Title: TG 62:15

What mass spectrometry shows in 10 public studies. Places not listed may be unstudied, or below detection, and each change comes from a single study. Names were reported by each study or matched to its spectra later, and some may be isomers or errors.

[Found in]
kidney (Mus musculus): 2 studies
sciatic nerve (Mus musculus): 2 studies
blood plasma (Mus musculus): 2 studies
blood plasma (Homo sapiens): 1 study
BT-549 cells (Homo sapiens): 1 study
retina (Mus musculus): 1 study
dorsal root ganglion (Mus musculus): 1 study
epididymal adipose tissue (Mus musculus): 1 study
skeletal muscle (Mus musculus): 1 study
blood serum (Mus musculus): 1 study
liver (Mus musculus): 1 study
colon (Rattus norvegicus): 1 study
intestinal neoplasm (Rattus norvegicus): 1 study
blood plasma (Rattus norvegicus): 1 study

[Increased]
high-fat diet vs control diet, at 16 weeks, in blood plasma of male C57BL/6 mice: 6.1× (n=10)
high-fat diet vs control diet, at 24 weeks, in blood plasma of male C57BL/6 mice: 7.5× (n=8)
eleostearic acid (25 µM, 8 h) vs vehicle, both with non-targeting siRNA, in human BT-549 breast cancer cells: 31× (n=3)
eleostearic acid (25 µM, 8 h) vs vehicle, both with ACSL1 siRNA, in human BT-549 breast cancer cells: 40× (n=3)

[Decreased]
diet reversal to 10% fat vs continued high-fat diet, at 24 weeks, in blood plasma of male C57BL/6 mice: 2.4× (n=8)
diet reversal to 10% fat vs continued high-fat diet, both with streptozotocin, at 24 weeks, in blood plasma of male C57BL/6 mice: 3.1× (n=9)
after meal vs before meal, control low-fat diet, in blood plasma of rats fed a low-fat control diet: 5× (n=10)
after meal vs before meal, high-fat diet, in blood plasma of rats fed a high-fat diet: 5.2× (n=10)